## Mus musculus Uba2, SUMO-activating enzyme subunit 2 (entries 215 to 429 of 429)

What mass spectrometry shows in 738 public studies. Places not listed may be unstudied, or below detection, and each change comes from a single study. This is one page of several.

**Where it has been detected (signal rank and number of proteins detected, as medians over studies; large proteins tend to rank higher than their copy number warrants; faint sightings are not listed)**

* splenic red pulp macrophages | no. 1400 of 6400 (1 study)
* hypothalamus | no. 1300 of 5000 (8 studies, middle half 1200 to 2100)
* gastric epithelial cells | no. 1200 of 4400 (1 study)
* macrophages | no. 1300 of 5500 (2 studies, 1300 to 1400)
* cortical cultures (Mus musculus with Human alphaherpesvirus 1) | no. 1100 of 4100 (1 study)
* large intestine | no. 1500 of 7300 (1 study)
* KP-1 cells | no. 1100 of 3600 (1 study)
* cortical cultures | no. 950 of 2700 (2 studies, 710 to 1200)
* bone marrow-derived macrophages | no. 1100 of 3600 (13 studies, middle half 660 to 1400)
* pancreatic cancer organoids | no. 1300 of 5100 (1 study)
* astrocytes | no. 1500 of 6800 (2 studies, 1300 to 1800)
* bone marrow inflammatory monocytes | no. 1500 of 6700 (1 study)
* gonadal white adipocytes | no. 1600 of 7600 (1 study)
* stomach | no. 1600 of 7700 (3 studies, 1500 to 1700)
* aortic arch | no. 840 of 1900 (2 studies, 650 to 1000)
* kidney tubules | no. 1500 of 6100 (2 studies, 1300 to 1700)
* glomerulus | no. 1200 of 4200 (5 studies, 960 to 2200)
* nucleus pulposus | no. 1200 of 4300 (1 study)
* kidney | no. 1500 of 5700 (21 studies, middle half 1200 to 2000)
* primary myoblasts | no. 1400 of 5000 (2 studies, 680 to 2100)
* sciatic nerve | no. 1500 of 5500 (6 studies, 500 to 1900)
* Hoxb8-derived neutrophils | no. 1300 of 3900 (1 study)
* immortalized bone marrow-derived macrophages | no. 1300 of 4400 (5 studies, 720 to 1600)
* brain | no. 1400 of 5000 (42 studies, middle half 1200 to 1700)
* kidney (Mus musculus with Mouse kidney parvovirus) | no. 930 of 2100 (1 study)
* colon | no. 1200 of 3400 (11 studies, middle half 1100 to 1300)
* cerebral cortex | no. 1500 of 5600 (12 studies, middle half 1000 to 1700)
* cecum | no. 1300 of 4200 (1 study)
* cortex | no. 1300 of 4200 (3 studies, 1300 to 1700)
* cornea | no. 690 of 1100 (1 study)
* small intestine | no. 1600 of 6000 (2 studies, 1000 to 2200)
* visceral adipose tissue | no. 2000 of 8700 (1 study)
* osteoclasts | no. 1200 of 3400 (1 study)
* abscess interface (Mus musculus with Staphylococcus aureus) | no. 990 of 2200 (1 study)
* colon (Mus musculus with Citrobacter rodentium) | no. 1500 of 4700 (1 study)
* muscle | no. 1300 of 3500 (2 studies, 880 to 1700)
* blood myeloid cells | no. 1700 of 6000 (1 study)
* epididymal white adipose tissue | no. 1600 of 5500 (4 studies, 790 to 2700)
* Pfa1 embryonic fibroblasts | no. 960 of 1900 (1 study)
* oocytes and preimplantation embryos | no. 1100 of 2600 (1 study)
* hippocampus | no. 1500 of 4400 (39 studies, middle half 1200 to 1800)
* synovial fluid | no. 1000 of 2000 (1 study)
* mast cells | no. 1800 of 6600 (1 study)
* subcutaneous white adipose tissue | no. 1800 of 6100 (3 studies, 1700 to 2000)
* suprachiasmatic nucleus | no. 910 of 1500 (1 study)
* lung tumor-derived cells | no. 1000 of 1800 (1 study)
* aorta | no. 1500 of 4000 (4 studies, 1200 to 1900)
* intestine | no. 2100 of 7600 (3 studies, 1100 to 2300)
* brainstem | no. 1700 of 5000 (2 studies, 1200 to 2100)
* hippocampal neurons | no. 2000 of 7300 (2 studies, 1200 to 2800)
* dentate gyrus | no. 1500 of 3800 (2 studies, 370 to 2600)
* brain endothelial cells | no. 1400 of 3700 (6 studies, 280 to 1800)
* MIN6 cells | no. 1800 of 5600 (2 studies, 1100 to 2500)
* spinal cord | no. 1400 of 3300 (3 studies)
* Y1 cells | no. 1400 of 3400 (1 study)
* skin | no. 1300 of 2600 (4 studies, 1000 to 1400)
* ventral tegmental area | no. 1400 of 3200 (1 study)
* right atrium | no. 1800 of 5500 (2 studies, 1800 to 1900)
* soleus muscle | no. 1700 of 4800 (5 studies, 1300 to 2600)
* cochlea | no. 970 of 1500 (1 study)
* gonadal adipose tissue | no. 2000 of 6400 (1 study)
* hepatocytes | no. 2200 of 7600 (3 studies, 1100 to 4000)
* heart left ventricle | no. 1700 of 4600 (4 studies, 840 to 2100)
* colonic mucus | no. 1000 of 1500 (1 study)
* medial forebrain bundle | no. 980 of 1500 (1 study)
* bone marrow-derived dendritic cells | no. 1400 of 2900 (2 studies)
* ventral mesencephalon | no. 990 of 1500 (1 study)
* left atrium | no. 1900 of 5300 (2 studies, 1900 to 2000)
* corpus callosum | no. 1900 of 5100 (2 studies)
* Paneth cells | no. 1800 of 4600 (1 study)
* intestinal crypts | no. 1600 of 3800 (2 studies, 1600 to 1700)
* circle of Willis | no. 1700 of 4000 (1 study)
* caudate putamen | no. 1000 of 1500 (1 study)
* blood plasma | no. 1300 of 2400 (1 study)
* tibialis anterior muscle | no. 1500 of 3000 (1 study)
* tendon | no. 1700 of 3600 (1 study)
* subcutaneous adipose tissue | no. 2200 of 6200 (2 studies, 1900 to 2500)
* pancreas | no. 2300 of 7000 (3 studies, 1500 to 2900)
* EpH4 cells | no. 1200 of 1800 (1 study)
* intestinal epithelial cells | no. 2400 of 7300 (1 study)
* bone marrow-derived dendritic cells (Mus musculus with Murine coronavirus) | no. 1400 of 2600 (1 study)
* hippocampal graft (Homo sapiens with Mus musculus) | no. 2500 of 7600 (1 study)
* saliva | no. 1500 of 2700 (1 study)
* brown adipose tissue | no. 2000 of 4700 (8 studies, middle half 1700 to 2200)
* liver | no. 2100 of 5200 (68 studies, middle half 1600 to 2400)
* Paneth cells (Mus musculus with Salmonella enterica) | no. 2000 of 4600 (1 study)
* bone marrow-derived macrophages (Mus musculus with Mycobacterium avium) | no. 1400 of 2100 (1 study)
* kidney abscess (Mus musculus with Staphylococcus aureus) | no. 1400 of 2100 (1 study)
* lens fiber cells | no. 1400 of 2400 (1 study)
* Purkinje cells | no. 1600 of 2600 (1 study)
* lymph node fibroblastic reticular cells | no. 1600 of 2800 (1 study)
* mammary xenograft tumor (Homo sapiens with Mus musculus) | no. 2800 of 8100 (1 study)
* right ventricle | no. 2200 of 4900 (2 studies, 2000 to 2400)
* heart | no. 2100 of 4400 (19 studies, middle half 1500 to 2700)
* cardiomyocytes | no. 2400 of 5800 (2 studies, 2200 to 2700)
* prostate | no. 1800 of 3100 (2 studies, 1700 to 1900)
* skeletal muscle | no. 2100 of 4200 (6 studies, 1300 to 2900)
* left ventricle | no. 2400 of 4900 (3 studies, 1900 to 2500)
* gastrocnemius muscle | no. 2200 of 4100 (3 studies, 490 to 2600)
* C2C12 myotubes | no. 2200 of 3800 (3 studies, 1000 to 2500)
* cerebrospinal fluid | no. 1900 of 2800 (1 study)
* small intestine epithelium | no. 2500 of 4200 (2 studies, 2000 to 2900)
* primary hepatocytes | no. 2800 of 4900 (2 studies, 2200 to 3300)
* muscle-tendon junction | no. 2300 of 3400 (1 study)
* liver-recruited macrophages | no. 3000 of 4600 (1 study)

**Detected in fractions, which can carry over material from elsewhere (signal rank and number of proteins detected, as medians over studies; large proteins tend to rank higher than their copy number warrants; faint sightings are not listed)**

* embryonic stem cells, cytosol | no. 210 of 3300 (1 study)
* embryonic stem cells, nucleus | no. 320 of 4200 (1 study)
* early differentiated embryonic stem cells, chromatin | no. 320 of 4200 (1 study)
* SCLC cells, extracellular vesicles | no. 260 of 2300 (1 study)
* primary myoblasts, cytoplasm | no. 350 of 3800 (1 study)
* retina outer nuclear layer, outer nuclear layer | no. 340 of 3200 (1 study)
* epiblast stem cells, chromatin | no. 380 of 4000 (1 study)
* bone marrow, cytoplasm | no. 570 of 7300 (1 study)
* MH-S cells, extracellular vesicles | no. 460 of 4300 (1 study)
* stem cells, chromatin | no. 480 of 4300 (1 study)
* small intestinal epithelial cells, cytosol | no. 520 of 4900 (1 study)
* embryonic stem cells, chromatin | no. 480 of 3900 (4 studies, 310 to 1200)
* embryonic fibroblasts, cytoplasm | no. 390 of 2000 (1 study)
* brain microvessels, microvascular fragments | no. 880 of 9100 (1 study)
* embryonic fibroblasts, membranes | no. 560 of 3700 (1 study)
* C2C12 cells, cytoplasm | no. 790 of 6900 (1 study)
* testis, 80S ribosomes | no. 360 of 1400 (1 study)
* mesothelial cells, cytosol | no. 630 of 4200 (1 study)
* cortical cultures, culture medium (Mus musculus with Human alphaherpesvirus 1) | no. 530 of 2600 (1 study)
* cerebral cortex, cytosol | no. 940 of 8200 (1 study)
* astrocytes, culture medium | no. 620 of 3400 (1 study)
* hippocampus, cytosol | no. 1000 of 7800 (1 study)
* pancreas, soluble fraction | no. 750 of 4000 (1 study)
* embryonic stem cells, mitotic chromosomes | no. 680 of 3100 (1 study)
* cortical cultures, culture medium | no. 610 of 2500 (1 study)
* lung, extracellular vesicles | no. 750 of 3600 (1 study)
* heart left ventricle, soluble fraction | no. 940 of 5500 (1 study)
* brain, pericentric heterochromatin | no. 680 of 2800 (1 study)
* hepatic stellate cells, cytosol | no. 720 of 3100 (1 study)
* liver, post-nuclear supernatant | no. 810 of 3800 (1 study)
* 8661 pancreatic cancer cells, culture medium | no. 670 of 2600 (1 study)
* iKras PDAC cells, OOPS organic phase | no. 700 of 2800 (1 study)
* cancer-associated fibroblasts, culture medium | no. 790 of 3400 (1 study)
* retina photoreceptor segments, photoreceptor segments | no. 740 of 3000 (1 study)
* retina, membranes | no. 880 of 4200 (1 study)
* bone marrow neutrophils, neutrophil extracellular traps | no. 940 of 4600 (1 study)
* liver, extracellular matrix | no. 740 of 2800 (1 study)
* frontal cortex, synaptosomes | no. 780 of 3000 (1 study)
* E0771 LM2 cells, plasma membrane | no. 830 of 3300 (1 study)
* pancreatic cancer cells, culture medium | no. 780 of 2800 (1 study)
* gastrocnemius muscle, soluble fraction | no. 970 of 4300 (1 study)
* pluripotent stem cells, chromatin | no. 1200 of 5600 (1 study)
* bone marrow neutrophils, neutrophil extracellular traps (Mus musculus with SFTS virus) | no. 1100 of 4200 (1 study)
* cerebral cortex, synaptosomes | no. 1300 of 4800 (1 study)
* cortical neuron soma, soma | no. 1400 of 5800 (1 study)
* hippocampus, synaptosomes | no. 1300 of 4800 (1 study)
* bone marrow, membranes | no. 1800 of 8500 (1 study)
* gonadal white adipocytes, culture medium | no. 1900 of 6900 (1 study)

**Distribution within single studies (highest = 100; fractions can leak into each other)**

* brain 100, kidney 69, liver 49
* thymus 100, spleen 36, lung 6
* microglia 100, BV-2 cells 38, cultured microglia 30
* brain 100, kidney 75, liver 57
* spleen 100, bone marrow 93, small intestine 71, large intestine 56, down to heart 19
* paw skin 100, dorsal root ganglion 69, sciatic nerve 50, dorsal spinal cord 37
* fractions of neural stem cells: cytosol 100, whole 47, nucleus 3
* fractions of 4T1 cells: small extracellular vesicles 100, large extracellular vesicles 77, 2800 g pellet 37, blebbisomes 36, down to motile vesicles 9

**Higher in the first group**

* secreted proteins in concentrated culture supernatant of mouse 9091 pancreatic cancer cells; trametinib plus nintedanib (3 days) vs untreated: 5.5× (n=3)
* secreted proteins in concentrated culture supernatant of mouse 9091 pancreatic cancer cells; trametinib plus nintedanib (7 days) vs untreated: 4.4× (n=3)
* EpCAM+ colonic epithelial cells sorted from distal colon of C57BL/6 mice; C. rodentium-attached vs non-attached cells, CRM12 infection at 6 dpi: 1.4× (n=3)
* mouse embryonic fibroblasts and early iPSC colonies during reprogramming with Yamanaka factors; day 3 vs day 0 of reprogramming, CYLD-deficient: 1.6× (n=3)
* kidney of adult mice; unilateral ureteral obstruction vs sham operation: 4× (n=5)
* liver of C57BL/6N-background mice; Apc/Smad4 intestinal cancer cachexia vs wild-type littermates, females: 1.3× (n=2)
* liver of male C57BL/6 mice; CCl4 vs olive oil control: 1.3× (n=3)
* liver of mice; liver-specific Lonp1 knockout vs wild type: 1.5× (n=3)
* cytoplasmic fraction of livers from 3-month-old C57BL/6 mice; hepatocyte-specific Atg7 knockout vs control: 1.8×

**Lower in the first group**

* conditioned medium of lethally irradiated mouse 3T3-J2 fibroblast feeder cells; low-quality vs standard-quality feeder layer, medium at 16 h: 2× (n=3)
* single pre-implantation mouse embryos; mTOR inhibitor (5 days) vs normal E4.5: 1.7× (n=4)
* primary CD4+ T cells from mice transduced with an empty vector; CD3/CD28 activation for 24 h vs non-stimulated, empty vector: 1.5× (n=4)
* primary CD4+ T cells from mice transduced with an empty vector; CD3/CD28 activation for 48 h vs non-stimulated, empty vector: 1.9× (n=4)
* mouse embryonic fibroblasts and early iPSC colonies during reprogramming with Yamanaka factors; CYLD-deficient vs wild-type, day 3 of reprogramming: 2× (n=3)
* mouse embryonic fibroblasts and early iPSC colonies during reprogramming with Yamanaka factors; CYLD-deficient vs wild-type, day 4 of reprogramming: 2.2× (n=3)
* mouse embryonic stem cell-derived gastruloids; 96 h vs 0 h: 1.6× (n=3)
* mouse embryonic stem cell-derived gastruloids; 120 h vs 0 h: 1.8× (n=3)
* neutrophils differentiated from mouse Hoxb8 cells for 4 days vs mouse Hoxb8 cell-derived progenitors, before differentiation; day 4 neutrophils vs day 0 progenitors, control cells: 1.6× (n=3)
* kidney of C57BL/6J mice; 4 weeks vs 1 week of age: 1.9× (n=10)
* liver of C57BL/6J mice; 4 weeks vs 1 week of age: 1.6× (n=10)
* mouse embryonic fibroblast (MEF) cells; osmotic stress (sucrose 450 mosm/L, 24 h) vs control medium, both mock transfected: 2.1× (n=5)
* mouse embryonic fibroblast (MEF) cells; osmotic stress (sucrose 450 mosm/L, 24 h) vs control medium, both Bpgm knockdown: 1.8× (n=5)
* oocyte-like cells (mini-oocytes) induced in culture from mouse embryonic stem cells vs fully grown oocytes collected from ovaries of mice; 4F mini-oocytes (day 21) vs in vivo fully grown oocytes: 2× (n=3)
* polysome fraction from neocortex of CD-1 mice; E17 vs E15.5: 2× (n=3)
* mouse NIH-3T3 fibroblasts; valinomycin vs vehicle: 1.9× (n=3)
* islets of Langerhans from young adult mice; beta-cell Atg7 knockout vs littermate control: 1.4× (n=3)

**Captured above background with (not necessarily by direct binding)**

* streptavidin pull-downs from L3-L5 dorsal root ganglia of adult mice fed biotin water; Advillin-Cre TurboID vs Cre-negative control, both given biotin water: 5.4× (n=8)
* chromatin immunoprecipitates from formaldehyde-crosslinked lung of C57BL/6N mice; BMAL1 pull-down vs IgG control, ZT4: 3.6× (n=3)

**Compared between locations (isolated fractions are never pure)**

* extracellular vesicles from mouse 4T1 breast cancer cells; MoVes vs small EVs: 9.5× lower (n=3)
* extracellular vesicles from mouse 4T1 breast cancer cells; MoVes vs large EVs: 9.4× lower (n=3)
* Mus musculus; brain capillary fraction vs whole brain lysate: 2.1× lower (n=4)
* Mus musculus; GFP-positive interneurons vs GFP-negative cells, both sham: 2× lower (n=6)
* Mus musculus; dentate gyrus granule cells vs CA pyramidal cells: 1.9× higher (n=2)
* Mus musculus; dorsal spinal cord vs dorsal root ganglia: 1.8× lower (n=6)
* fractions of E14 mouse embryonic stem cells; nuclear extract vs cytosolic fraction: 4.4× lower (n=2)
* FACS-sorted cells from mouse embryonic stem cell-derived gastruloids; BFP-positive vs reporter-negative cells: 1.7× higher (n=3)
* Mus musculus; kidney vs brain: 1.5× lower (n=2)
* Mus musculus; kidney vs brain: 1.4× lower (n=2)
* Mus musculus; liver vs brain: 2× lower (n=2)
* Mus musculus; liver vs brain: 1.8× lower (n=2)
* mouse neural stem cells; nucleus vs whole cell input: 15× lower (n=4)
* mouse neural stem cells; nucleus vs cytosol: 32× lower (n=4)
* Mus musculus; outer nuclear layer vs photoreceptor segments, in control mice: 2.6× higher (n=6)
* Mus musculus; epithelial cell-enriched fraction vs whole jejunum tissue: 1.7× lower (n=9)
* Mus musculus T-cell blasts; TIS vs parental cell lysate: 10× lower (n=3)
* Mus musculus T-cell blasts; exosomes vs parental cell lysate: 3.6× lower (n=3)
* Mus musculus T-cell blasts; TIS vs parental cell lysate: 5.3× lower (n=3)
* Mus musculus T-cell blasts; exosomes vs parental cell lysate: 4.3× lower (n=3)
* soleus muscle of mice, dissected into parts; tendon vs muscle-tendon junction: 2.3× higher (n=4)
* Mus musculus; thymus vs spleen: 2× higher (n=3)

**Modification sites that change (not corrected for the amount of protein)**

* S207 phosphorylation (Q9Z1F9): mouse embryonic stem cells (E14TG2a) differentiated towards epiblast-like cells; 72 h of epiblast-like cell induction vs untreated: 2× lower (n=4)
* S229 phosphorylation (Q9Z1F9): hippocampus of adult male C57BL/6N mice; pilocarpine-induced status epilepticus vs mock treatment, both 4 h after, diazepam given to both: 16× higher (n=4)
* S548 phosphorylation (Q9Z1F9): mouse embryonic stem cells (E14TG2a) differentiated towards epiblast-like cells; 72 h of epiblast-like cell induction vs untreated: 2.9× lower (n=4)
* S590 phosphorylation (Q9Z1F9): mouse NMuMG mammary epithelial cells stably expressing the indicated construct; Fgfr2 lacking exon 18 vs full-length Fgfr2: 1.8× higher (n=4)